Nuclear receptor subfamily 2 group C member 2 (NR2C2), Homo sapiens [P49116]

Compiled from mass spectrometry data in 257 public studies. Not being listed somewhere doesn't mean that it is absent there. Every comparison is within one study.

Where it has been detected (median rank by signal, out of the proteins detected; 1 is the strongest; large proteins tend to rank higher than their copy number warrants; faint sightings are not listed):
* cholangiocytes: no. 1400 of 7500 (1 study)
* PSN1 cells: no. 1800 of 8900 (1 study)
* prostate cancer cells: no. 2300 of 9600 (1 study)
* NALM-6 cells: no. 2100 of 8100 (1 study)
* D283 Med cells: no. 2600 of 9600 (1 study)
* ventricular zone: no. 1400 of 2600 (1 study)
* cortical plate: no. 1400 of 2600 (1 study)
* medulloblastoma tumor: no. 2700 of 8300 (1 study)
* MM.1S cells: no. 2500 of 6900 (2 studies, 740 to 4300)
* SK-N-BE(2) cells: no. 2700 of 7600 (1 study)
* HMC3 cells: no. 2800 of 8100 (2 studies, 1300 to 4300)
* HEK293 Flp-In cells: no. 2900 of 8400 (1 study)
* U937 cells: no. 2800 of 7300 (1 study)
* MDA-MB-468 cells: no. 3500 of 11000 (1 study)
* HT-1080 cells: no. 3000 of 8200 (1 study)
* medulloblastoma: no. 2900 of 7700 (2 studies, 2700 to 3200)
* iPSC-derived neural cells: no. 3100 of 8300 (1 study)
* adipose tissue mast cells: no. 1900 of 3000 (1 study)
* neurons: no. 2600 of 5800 (1 study)
* CD4+ T cells: no. 3000 of 7700 (2 studies, 2500 to 3600)
* CD34+ hematopoietic stem/progenitor cells: no. 3000 of 7000 (1 study)
* naive T cells: no. 2600 of 5400 (1 study)
* renal proximal tubular epithelial cells (Homo sapiens with BK polyomavirus): no. 3100 of 7500 (1 study)
* renal proximal tubular epithelial cells: no. 3100 of 7500 (1 study)
* double-positive cells: no. 2700 of 5800 (1 study)
* Flp-In T-REx 293 cells: no. 3300 of 8300 (1 study)
* MOLT-4 cells: no. 2600 of 5000 (1 study)
* neural progenitor cells: no. 2800 of 5700 (1 study)
* KCNR cells: no. 3500 of 8700 (1 study)
* SUM159PT cells: no. 3000 of 6400 (1 study)
* CD4+ CAR-T cells: no. 2800 of 5100 (1 study)
* NB1 cells: no. 3700 of 8300 (2 studies, 2900 to 4400)
* LM2 cells: no. 3500 of 7400 (1 study)
* cervical squamous cell carcinoma cells: no. 3200 of 6300 (1 study)
* MAST109 cells: no. 3800 of 8700 (1 study)
* urothelial cells: no. 3600 of 7500 (1 study)
* cultured breast cell line: no. 3500 of 6900 (1 study)
* KBM-7 cells: no. 3600 of 7500 (1 study)
* mobilized peripheral blood CD34+ cells: no. 3800 of 8300 (1 study)
* LPS141 cells: no. 3800 of 8200 (1 study)
* urothelial cells (Homo sapiens with BK polyomavirus): no. 3600 of 7500 (1 study)
* skin tumor: no. 3400 of 6500 (1 study)
* 143B cells: no. 2800 of 4500 (1 study)
* CD8+ CAR-T cells: no. 3400 of 6400 (1 study)
* CD4+CCR6+ T cells: no. 3000 of 5000 (1 study)
* OCI-Ly1 cells: no. 3800 of 7900 (1 study)
* K029A cells: no. 3500 of 6600 (1 study)
* Mast97 cells: no. 4000 of 8700 (1 study)
* memory T cells: no. 3200 of 5500 (1 study)
* U2OS cells: no. 3700 of 7500 (8 studies, middle half 3400 to 4100)
* MEG-01 cells: no. 3700 of 7300 (2 studies, 3400 to 4000)
* breast tumor: no. 3000 of 4900 (1 study)
* leukemic stem/progenitor cells: no. 3900 of 7800 (1 study)
* SH-SY5Y cells: no. 3900 of 7500 (11 studies, middle half 3700 to 4700)
* AML cells: no. 3300 of 5400 (2 studies, 3100 to 3400)
* fibroblasts (Homo sapiens with Murine respirovirus): no. 3800 of 7300 (1 study)
* BLM cells: no. 4000 of 7700 (1 study)
* fibroblasts: no. 3900 of 7500 (2 studies, 3800 to 4100)
* 1321N1 cells: no. 4700 of 11000 (1 study)
* iPSC-derived dopaminergic neurons: no. 4300 of 8800 (1 study)
* H460 cells: no. 3700 of 6500 (1 study)
* TIG-3 cells: no. 3800 of 6700 (1 study)
* THP-1 cells: no. 3500 of 5500 (4 studies, 2900 to 4300)
* MDA-MB-231 cells: no. 4100 of 7900 (6 studies, 3600 to 5900)
* 1BR3-hTERT cells: no. 4100 of 7400 (1 study)
* cardiac organoids: no. 3800 of 6600 (1 study)
* NCI-H929 cells: no. 4400 of 8500 (1 study)
* SK-MEL-147 cells: no. 4200 of 8000 (1 study)
* HEK293T cells: no. 4200 of 7800 (8 studies, middle half 3700 to 5200)
* anterior lens capsule: no. 3500 of 5500 (1 study)
* peripheral blood leukemia cells: no. 3600 of 5800 (1 study)
* K562 cells: no. 4200 of 7700 (6 studies, 3000 to 4900)
* Hs 578T cells: no. 3700 of 5800 (1 study)
* SK-MEL-2 cells: no. 4300 of 8000 (1 study)
* SNU-387 cells: no. 3800 of 6300 (2 studies, 3200 to 4400)
* melanoma cells: no. 4200 of 7400 (1 study)
* peripheral blood mononuclear cells: no. 3800 of 6100 (4 studies, 1800 to 4000)
* A431 cells: no. 4300 of 8000 (2 studies, 3200 to 5400)
* giant cell tumor of bone cells: no. 4100 of 7000 (1 study)
* Merkel cell carcinoma xenograft tumor (Homo sapiens with Mus musculus): no. 5000 of 11000 (1 study)
* Jurkat cells: no. 4200 of 7500 (8 studies, middle half 3500 to 4500)
* A375 cells: no. 4400 of 8000 (4 studies, 2100 to 5500)
* HMy2.C1R cells: no. 4400 of 7700 (1 study)
* HFFF-TERT fibroblasts (Homo sapiens with Human betaherpesvirus 5): no. 4200 of 7000 (2 studies, 3700 to 4600)
* mammary xenograft tumor (Homo sapiens with Mus musculus): no. 4500 of 8100 (1 study)
* JJN-3 cells: no. 4600 of 8400 (1 study)
* COR-L24 cells: no. 4600 of 8500 (1 study)
* pancreas: no. 4000 of 6200 (1 study)
* BT-20 cells: no. 4600 of 8100 (1 study)
* HEL cells: no. 3800 of 5500 (1 study)
* SW1990 cells: no. 4300 of 7000 (1 study)
* HEK293 cells: no. 4500 of 7700 (13 studies, middle half 3300 to 4900)
* Huh7 cells: no. 4800 of 8600 (4 studies, 4500 to 6500)
* SW620 cells: no. 4600 of 7900 (1 study)
* retinal pigment epithelium: no. 4400 of 7100 (1 study)
* proximal tubular epithelial cells: no. 4100 of 6400 (1 study)
* MFM223 and MDA-MB-231 cells: no. 4300 of 6900 (1 study)
* cerebral organoids: no. 4500 of 7500 (3 studies, 2700 to 4700)
* MV4-11 cells: no. 4800 of 8400 (2 studies, 4100 to 5500)
* mesenchymal stem cells: no. 4400 of 6900 (2 studies, 3900 to 4800)
* induced neurons: no. 4600 of 7800 (2 studies, 4000 to 5300)
* SEM cells: no. 4700 of 8100 (1 study)
* TT cells: no. 4800 of 8100 (1 study)
* prostate cancer organoids: no. 4500 of 7100 (1 study)
* luminal progenitor cells: no. 4100 of 5800 (1 study)
* placenta barrier model: no. 4500 of 7200 (1 study)
* ovarian tumor: no. 4800 of 8100 (2 studies, 4400 to 5300)
* osteosarcoma cells: no. 4500 of 7100 (1 study)
* cortical organoids: no. 4200 of 6100 (1 study)
* A549 cells (Homo sapiens with Influenza A virus): no. 5100 of 8800 (2 studies, 4100 to 6000)
* SaOS-2 cells: no. 4500 of 7000 (1 study)
* BJ-5ta cells: no. 4300 of 6400 (1 study)
* LS180 cells: no. 5700 of 11000 (1 study)
* HCT116 cells: no. 5000 of 8300 (7 studies, 4300 to 5500)
* KYSE-270 cells: no. 5000 of 8300 (1 study)
* HT-29 cells: no. 5100 of 8600 (2 studies, 4100 to 6100)
* Ishikawa cells: no. 4500 of 6800 (1 study)
* iPSC-derived cardiomyocytes: no. 5800 of 11000 (1 study)
* RKO cells: no. 4700 of 7300 (1 study)
* hTERT RPE-1 cells: no. 4900 of 7800 (2 studies, 4200 to 5600)
* kidney: no. 4400 of 6400 (1 study)
* ARPE-19 cells: no. 5100 of 8300 (1 study)
* NCI-H660 cells: no. 5400 of 9500 (1 study)
* iPSC-derived retinal pigment epithelium: no. 4900 of 7600 (1 study)
* N/TERT-1 keratinocytes: no. 4600 of 6900 (1 study)
* NCI-H1975 cells: no. 5000 of 7900 (1 study)
* SU.86.86 cells: no. 5000 of 7900 (1 study)
* MCF-7 cells: no. 5000 of 8000 (7 studies, 4000 to 5600)
* SW480 cells: no. 4800 of 7400 (4 studies, 3600 to 5700)
* HepG2 cells: no. 5000 of 8000 (6 studies, 3300 to 6100)
* A549 cells: no. 5100 of 8200 (5 studies, 4300 to 5600)
* SK-MEL-28 cells: no. 5900 of 11000 (1 study)
* articular chondrocytes: no. 4800 of 7200 (1 study)
* VCaP cells: no. 4800 of 7100 (1 study)
* iPSC-derived macrophages: no. 5400 of 9100 (1 study)
* HAP1 cells: no. 5100 of 8100 (4 studies, 4400 to 5300)
* THP-1 macrophages: no. 4800 of 7100 (1 study)
* RC-K8 cells: no. 5000 of 7800 (1 study)
* SNU-C5 cells: no. 5100 of 8000 (1 study)
* SNU-C5 cells (Homo sapiens with Escherichia coli): no. 5500 of 9100 (1 study)
* MCF10A cells: no. 5100 of 7800 (2 studies, 4100 to 6000)
* PC-3 cells: no. 5000 of 7600 (3 studies, 4500 to 5500)
* THP-1 macrophages (Homo sapiens with Vaccinia virus): no. 4900 of 7200 (1 study)
* bone marrow mesenchymal stem cells: no. 4900 of 7100 (1 study)
* WM239A cells: no. 5000 of 7200 (1 study)
* U-87 MG cells: no. 5000 of 7400 (1 study)
* SW1463 cells: no. 5500 of 8600 (1 study)
* NCI-H2030 cells: no. 5300 of 7900 (1 study)
* OPM-2 cells: no. 5400 of 8100 (1 study)
* LP-1 cells: no. 5500 of 8100 (1 study)
* DLD-1 cells: no. 5900 of 9300 (2 studies, 5500 to 6300)
* T-REx-293 cells: no. 5800 of 8900 (1 study)
* lung: no. 6300 of 9800 (2 studies, 6100 to 6600)

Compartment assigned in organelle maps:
* nucleus: NCI-H2009 cells, U2OS cells, HEK293 cells, iNeurons

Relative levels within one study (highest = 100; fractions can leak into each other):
* HCC70 cells 100, LCC2 cells 74, HCC1187 cells 71, HCC1569 cells 67, down to BT-549 cells 57
* COG-LL-394h cells 100, Kasumi-2 cells 95, CCRF-HSB-2 cells 91, MHH-CALL-3 cells 90, down to TANOUE cells 42
* LPS141 cells 100, BLM cells 82, SK-MEL-2 cells 73, SK-MEL-147 cells 71, down to A431 cells 36
* fractions of neural stem cells: nucleus 100, whole 22, cytosol 9

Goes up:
* 10-week cortical organoids differentiated from human induced pluripotent stem cells vs human induced pluripotent stem cells (UCLiOO017-A-1 line) | cortical organoids (IDMA medium) vs undifferentiated iPSCs | 3.6x (n=3)
* embryoid bodies differentiated from human hi12 iPSCs vs human hi12 induced pluripotent stem cells | embryoid bodies vs iPSCs | 1.6x (n=3)
* embryoid bodies differentiated from human H9 embryonic stem cells vs human H9 embryonic stem cells | embryoid body differentiation vs undifferentiated stem cells | 1.5x (n=3)
* human HEK293 cells | FLAG-UPF3A overexpression vs wild type | quantified only in UPF3A overexpression (n=4)
* human HEK293T cells | cPDS vs untreated | 1.8x (n=5)
* human HFFF-TERT fibroblasts | MG132 (from 2 h after infection) vs no MG132, in vaccinia virus infection at 12 h | 1.4x (n=3)
* human HMC3 microglial cells | Torin2 (24 h) vs DMSO | 1.6x (n=3)
* human hiPSC-derived Ngn2-induced neurons vs human hiPSCs | Ngn2-induced neurons (18 days) vs hiPSCs | 21x (n=2)
* H9 human embryonic stem cells differentiating into induced neurons by NGN2 induction | day 1 vs day 0 of neuronal differentiation | 1.5x (n=2)
* H9 human embryonic stem cells differentiating into induced neurons by NGN2 induction | day 2 vs day 0 of neuronal differentiation | 1.7x (n=2)
* H9 human embryonic stem cells differentiating into induced neurons by NGN2 induction | day 4 vs day 0 of neuronal differentiation | 2.2x (n=2)
* H9 human embryonic stem cells differentiating into induced neurons by NGN2 induction | day 6 vs day 0 of neuronal differentiation | 2.6x (n=2); this study has 3 more such comparisons
* human iPSC-derived cells carrying doxycycline-inducible NGN2, cultured feeder-free | day 7 of neuronal induction vs undifferentiated iPSCs | 1.6x (n=3)
* human iPSC-derived cells carrying doxycycline-inducible NGN2, cultured feeder-free | day 14 of neuronal induction vs undifferentiated iPSCs | 1.6x (n=3)
* human induced pluripotent stem cells differentiated into keratinocytes in culture | day 17 of differentiation vs day 0 | 1.7x (n=5)
* human KOLF2.1J iPSCs differentiated into neurons in culture | day 3 of neuronal differentiation vs undifferentiated iPSCs | 2x (n=5)
* human KOLF2.1J iPSCs differentiated into neurons in culture | day 7 of neuronal differentiation vs undifferentiated iPSCs | 2.2x (n=5)
* human KOLF2.1J iPSCs differentiated into neurons in culture | day 10 of neuronal differentiation vs undifferentiated iPSCs | 2.2x (n=5)
* human KOLF2.1J iPSCs differentiated into neurons in culture | day 14 of neuronal differentiation vs undifferentiated iPSCs | 2.4x (n=5); this study has 2 more such comparisons
* human Ff-I01 iPSCs differentiated into hepatocyte-like cells in 2D culture | day 7 of differentiation vs day 0 iPSCs | 2.5x (n=3)
* human Ff-I01 iPSCs differentiated into hepatocyte-like cells in 2D culture | day 9 of differentiation vs day 0 iPSCs | 2.5x (n=3)
* human Ff-I01 iPSCs differentiated into hepatocyte-like cells in 2D culture | day 11 of differentiation vs day 0 iPSCs | 2.1x (n=3)
* human K562 chronic myeloid leukemia cells and their imatinib-resistant derivative ImR | imatinib-resistant ImR vs parental K562, both drug-free | 1.5x (n=4)
* human MCF7 breast cancer cells | long-term estrogen-deprived (LTED) cells in their own estrogen-free medium vs parental cells in normal medium | 1.5x (n=3)
* human MCF7 breast cancer cells | long-term estrogen deprivation vs parental regular medium | 1.8x (n=3)
* human OCI-Ly8 diffuse large B cell lymphoma cells | DOT1L inhibitor plus EZH2 inhibitor vs DMSO | 1.5x (n=4)
* human SH-SY5Y neuroblastoma cells | differentiated vs undifferentiated, wild type | 1.6x (n=3)
* human SH-SY5Y neuroblastoma cells | retinoic acid in 10% FBS for 6 days vs undifferentiated | 1.6x (n=3)
* human SH-SY5Y neuroblastoma cells | retinoic acid then retinoic acid plus TPA in 10% FBS for 6 days vs undifferentiated | 1.5x (n=3)
* human SH-SY5Y neuroblastoma cells | retinoic acid in 3% FBS for 6 days vs undifferentiated | 1.7x (n=3)
* human SKOV3-IP1 ovarian cancer cells | 500 nM decitabine vs untreated | quantified only in decitabine (n=3)

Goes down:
* human 1BR3-hTERT immortalized fibroblasts | 6 Gy irradiation (48 h) vs untreated, in PBRM1 knockout cells | 1.6x (n=2)
* human A549 lung adenocarcinoma cells | bleomycin (60 ug/mL, 72 h) vs DMSO control | 1.5x (n=5)
* human A549 cells | influenza A virus infection (18 h) vs mock | 1.5x (n=3)
* primary B cells isolated from human peripheral blood and cultured | EBV infection (2 days) vs uninfected | 1.3x (n=3)
* primary B cells isolated from human peripheral blood and cultured | EBV infection (4 days) vs uninfected | 2x (n=3)
* primary B cells isolated from human peripheral blood and cultured | EBV infection (7 days) vs uninfected | 2.1x (n=3)
* primary B cells isolated from human peripheral blood and cultured | EBV infection (14 days) vs uninfected | 2.2x (n=3)
* primary B cells isolated from human peripheral blood and cultured | EBV infection (28 days) vs uninfected | 2.3x (n=3)
* patient-derived GNS166 glioma stem cells cultured as adherent neural stem cell cultures | 5 µM FRB44 vs untreated | 1.5x (n=4)
* patient-derived GNS166 glioma stem cells cultured as adherent neural stem cell cultures | 5 µM FRB56 vs untreated | 1.8x (n=4)
* human GSC456 glioblastoma stem cells | YRDC knockdown vs control knockdown, both in high threonine medium | 1.5x (n=4)
* human HCC827 lung adenocarcinoma cells | gefitinib-resistant HCC827/GR vs parental HCC827 | 2.6x (n=3)
* human HEK293T cells | ATP5PD knockout vs wild type | 1.7x (n=3)
* human Hs578T breast cancer cells | CD44 siRNA knockdown vs control | 1.5x (n=3)
* human Huh7 hepatoma cells | MERS-CoV infection (24 h) vs mock | 1.4x (n=3)
* NP-40-insoluble fraction of human IMR90 lung fibroblasts | replicative senescent vs proliferative, both ATP-supplemented | 1.6x (n=4)
* proliferative early-passage human IMR90 lung fibroblasts | Inflachromene (5 days) vs untreated | 1.8x (n=3)
* human iPSC-derived (KOLF2.1J) neurons differentiated for 21 days | HSV-1 (MOI 0.1, 5 days) vs mock infection | 1.7x (n=3)
* human iPSC-derived (KOLF2.1J) neurons differentiated for 21 days | HSV-1 (MOI 1, 5 days) vs mock infection | 1.5x (n=3)
* IL-2 expanded human MAIT cells isolated from blood and cultured | stimulation (anti-CD3/CD28, IL-12, IL-18, 18 h) vs IL-2 only | 2.3x (n=4)
* human MDA-MB-231 breast cancer cells | palbociclib (7 days) vs DMSO, in serum-containing medium | 1.7x (n=2)
* human MDA-MB-231 breast cancer cells | palbociclib (7 days) vs DMSO, serum-free medium for the last 24 h | 1.8x (n=3)
* Mel-167 circulating melanoma tumor cell line with doxycycline-inducible CTTN shRNA | doxycycline-induced CTTN knockdown vs uninduced | 1.8x (n=3)
* human OV231 ovarian cancer cells | wheldone (1 µM, 24 h) vs DMSO | 1.5x (n=3)
* human PANC-1 pancreatic cancer cells | RMC-7977 (168 h) vs DMSO | 1.7x (n=3)
* human PaTu-8902 pancreatic cancer cells | 5 uM brequinar (7 days) vs DMSO | 1.5x (n=3)
* human PaTu-8988T pancreatic cancer cells | 5 uM brequinar (24 h) vs DMSO | 1.4x (n=3)
* human SH-SY5Y neuroblastoma cells | differentiation for 10 days vs undifferentiated, wild type | 1.6x (n=3)
* human SUM159 breast cancer cells | MZ1-resistant vs parental | 1.5x (n=4)

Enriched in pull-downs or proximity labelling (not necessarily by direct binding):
* BirA fusion streptavidin pull-downs from human CTV-1 cells | PU.1-BirA vs NLS-BirA | 4.2x (n=3)
* BirA fusion streptavidin pull-downs from human CTV-1 cells | PU.1 ΔQ-BirA vs NLS-BirA | 3.2x (n=3)
* BioID streptavidin pull-downs of BirA*-ARGLU1 from human Flp-In T-REx 293 cells vs streptavidin pull-downs of BirA* control from human Flp-In T-REx 293 cells | BirA*-ARGLU1 pull-down vs BirA* alone, both vehicle-treated | quantified only in ARGLU1 vehicle (n=2)
* streptavidin BioID pull-downs from human HEK293 T-REx Flp-In cells | METTL3-BirA* (C-terminal) pull-down vs BirA* alone | 3x (n=4)
* streptavidin pull-downs from human HEK293 cells | EHMT2-BirA*Flag pull-down vs BirA*Flag alone | 11x (n=3)
* streptavidin pull-downs from human HEK293 cells | tLT330-BirA*Flag pull-down vs BirA*Flag alone | 5.9x (n=3)
* streptavidin pull-downs of biotinylated proteins from human HEK293T cells | N-terminal BirA-PAX3-FOXO1 proximity labelling vs BirA alone | 6.8x (n=4)
* streptavidin pull-downs of biotinylated proteins from human HEK293T cells | C-terminal BirA-PAX3-FOXO1 proximity labelling vs BirA alone | 4.3x (n=4)
* anti-GFP chromatin pull-downs from human HEK293T cells with doxycycline-induced GFP-tagged protein | ZBTB11-GFP pull-down vs GFP alone | quantified only in ZBTB11-GFP (n=2)
* streptavidin pull-downs of biotinylated proteins from human HEK293T cells expressing miniTurbo fusions | MAFG miniTurbo pull-down (DMSO) vs NLS-miniTurbo control | quantified only in MAFG DMSO (n=2)
* ChIP pull-downs of crosslinked chromatin from human Jurkat cells | MYB ChIP vs IgG ChIP, both dTAG-treated | quantified only in dTAG MYB (n=4)
* streptavidin pull-downs of BioID fusions from human LNCaP cells | FOXA1-BioID vs GFP-BioID | 3.7x (n=3)
* neutravidin pull-downs of biotinylated proteins from human NB4 cells expressing BirA ligase | C/EBPα p42-BirA vs BirA alone | 9.6x (n=8)
* neutravidin pull-downs of biotinylated proteins from human NB4 cells expressing BirA ligase | C/EBPα p30-BirA vs BirA alone | 5.9x (n=4)
* nucleic acid affinity pull-downs from lysates of human THP-1 cells | double-stranded ISD vs single-stranded ISD DNA | quantified only in dsISD DNA (n=3)
* streptavidin pull-downs from human U2OS cell lines stably expressing TurboID constructs | TurboID-PML wild type vs TurboID alone | quantified only in PML WT (n=3)
* streptavidin pull-downs of BirA*-ZNF524 from nuclear extracts of human U2OS cells | BirA*-ZNF524 wild type vs BirA*-ZNF524 ZF2 mutant proximity labeling | 37x (n=4)
* streptavidin pull-downs from human U2OS cells expressing myc-BirA* constructs | myc-BirA*-TLE1 proximity labelling vs myc-BirA* alone | 3.5x (n=2)
* immunoprecipitates from human U2OS cells | anti-SUMO2/3 IP vs control IgG IP, in wild-type cells | quantified only in WT SUMO2/3 IP (n=3)
* immunoprecipitates from human U2OS cells | anti-SUMO2/3 IP vs control IgG IP, in SENP3 knockout cells | quantified only in KO SUMO2/3 IP (n=3)
* anti-telomere-factor ChIP pull-downs of crosslinked chromatin from human U2OS cells | TRF2 ChIP vs IgG ChIP | quantified only in TRF2 ChIP (n=4)
* anti-telomere-factor ChIP pull-downs of crosslinked chromatin from human U2OS cells | ZBTB48 ChIP vs IgG ChIP | quantified only in ZBTB48 ChIP (n=4)
* RIME chromatin pull-downs from human VCaP cells | SUMO2/3 pull-down vs IgG control pull-down, vehicle-treated | quantified only in SUMO DMSO vehicle (n=3)

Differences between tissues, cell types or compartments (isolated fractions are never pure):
* Homo sapiens CD4+ T cells | nucleus vs cytosol, resting cells | 7.8x higher (n=3)
* human neural stem cells | nucleus vs whole cell input | 4x higher (n=4)
* human neural stem cells | nucleus vs cytosol | 10x higher (n=4)

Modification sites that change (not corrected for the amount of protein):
* S19 phosphorylation (P49116): human HCT116 cells | Salmonella infection (30 min) vs uninfected | 1.8x lower (n=3)
* S19 phosphorylation (P49116): human HCT116 cells | Salmonella infection (2 h) vs uninfected | 2.4x higher (n=3)
* S19 phosphorylation (P49116): human HCT116 cells | Salmonella infection for 2 h vs 30 min | 3.1x higher (n=3)
* S19 phosphorylation (P49116): human OVCAR5 ovarian cancer cells | cisplatin for 24 h vs untreated, V5 control cells | 1.9x lower (n=4)
* S19 phosphorylation (P49116): human OVCAR5 ovarian cancer cells | cisplatin for 24 h vs untreated, V5-CT45 cells | 1.9x lower (n=4)
* S19 phosphorylation (P49116): human RPE-1 retinal pigment epithelial cells | DYRK1A(WT)-SFB overexpression vs parental | 2.6x lower (n=4)
* S19 phosphorylation (P49116): human RPE-1 retinal pigment epithelial cells | kinase-dead DYRK1A(K188R)-SFB vs wild-type DYRK1A-SFB overexpression | 2.3x higher (n=4)
* S19 phosphorylation (P49116): human skin-derived mast cells cultured from skin | SCF (30 min) vs untreated | 2.6x lower (n=3)
* S19 phosphorylation (P49116): human skin-derived mast cells cultured from foreskin tissue | SCF (30 min) vs untreated | 2.6x lower (n=3)
* S19 phosphorylation (P49116): human U2OS osteosarcoma cells | ionizing irradiation vs untreated, RNA-Bee lysis | 1.6x lower (n=3)
* S219 phosphorylation (P49116): human BL-2 Burkitt lymphoma cells | 30 min anti-IgM stimulation vs unstimulated, both with DMSO solvent | 1.9x higher (n=2)
* S219 phosphorylation (P49116): human BT-474 cells | 10% serum (10 min) vs untreated | 2.7x higher (n=4)
* S219 phosphorylation (P49116): human cardiac myocytes (HCM) in culture | 10% serum (10 min) vs untreated | 3x higher (n=4)
* S219 phosphorylation (P49116): human DLD-1 cells | 10% serum (10 min) vs untreated | 3.5x higher (n=4)
* S219 phosphorylation (P49116): human HaCaT cells | 10% serum (10 min) vs untreated | 17x higher (n=4)
* S219 phosphorylation (P49116): human HCT116 cells | Salmonella infection (30 min) vs uninfected | 3.1x higher (n=3)
* S219 phosphorylation (P49116): human HCT116 cells | Salmonella infection (2 h) vs uninfected | 1.6x higher (n=3)
* S219 phosphorylation (P49116): human HCT116 cells | Salmonella infection for 2 h vs 30 min | 1.9x lower (n=3)
* S219 phosphorylation (P49116): human ML-1 cells | 10% serum (10 min) vs untreated | 1.9x higher (n=4)
* S219 phosphorylation (P49116): human PANC-1 pancreatic carcinoma cells | vvDD-IL2 vaccinia virus infection vs mock | 1.3x higher (n=4)
* S219 phosphorylation (P49116): human RPE1 epithelial cells | DYRK1B-SFB overexpression (doxycycline, 36 h) vs DYRK1B control line | 1.8x higher (n=2)
* S219 phosphorylation (P49116): human skin-derived mast cells cultured from skin | SCF (8 min) vs untreated | 4.5x higher (n=3)
* S328 phosphorylation (P49116): human cardiac myocytes (HCM) in culture | 10% serum (10 min) vs untreated | 30x lower (n=4)
* S46 phosphorylation (P49116): human MIA PaCa-2 pancreatic cancer cells | MRTX1257 (24 h) vs DMSO | 1.3x lower (n=4)
* S46 phosphorylation (P49116): human ML-1 cells | 10% serum (10 min) vs untreated | 17x lower (n=4)
* S46 phosphorylation (P49116): human OVCAR5 ovarian cancer cells | cisplatin for 24 h vs untreated, V5 control cells | quantified only in V5 untreated (n=4)
* S46 phosphorylation (P49116): human OVCAR5 ovarian cancer cells | cisplatin for 24 h vs untreated, V5-CT45 cells | quantified only in CT45 untreated (n=4)
* S46 phosphorylation (P49116): human PANC-1 pancreatic carcinoma cells | vvDD-IL2 vaccinia virus infection vs mock | 1.4x lower (n=4)
* S46 phosphorylation (P49116): human retinal pigment epithelial cells | USP7 inhibitor (4 h) vs untreated | 1.3x lower (n=2)
* S46 phosphorylation (P49116): human RPE1 epithelial cells | DYRK1B-SFB overexpression (doxycycline, 36 h) vs DYRK1B control line | 3.5x lower (n=2)
* S46 phosphorylation (P49116): human U251 glioblastoma cells carrying doxycycline-inducible shRNA | DYRK1A knockdown (doxycycline 72 h) vs same cells without doxycycline | 1.9x higher (n=4)
* S55 phosphorylation (P49116): human A549 cells | HBSS starvation (1 h) vs fed DMEM | 1.5x lower (n=6)
* S55 phosphorylation (P49116): human BL-2 Burkitt lymphoma cells | 30 min anti-IgM stimulation vs unstimulated, both with DMSO solvent | 1.7x lower (n=2)
* S55 phosphorylation (P49116): human DLD-1 cells | 10% serum (10 min) vs untreated | 1.8x lower (n=4)
* S68 phosphorylation (P49116): human BL-2 Burkitt lymphoma cells | 30 min anti-IgM stimulation vs unstimulated, both with DMSO solvent | 1.3x lower (n=2)
* S68 phosphorylation (P49116): human HCT116 cells | Salmonella infection (30 min) vs uninfected | 1.9x higher (n=3)
* S68 phosphorylation (P49116): human HCT116 cells | Salmonella infection for 2 h vs 30 min | 2.3x lower (n=3)
* T352 phosphorylation (P49116): FACS-sorted erythroid cells from in vitro differentiation of human CD34+ hematopoietic stem and progenitor cells | orthochromatic stage vs polychromatophilic stage | 3.4x higher (n=4)
* T352 phosphorylation (P49116): human SW837 colorectal cancer cells | MRTX1257 (24 h) vs DMSO | 1.4x higher (n=4)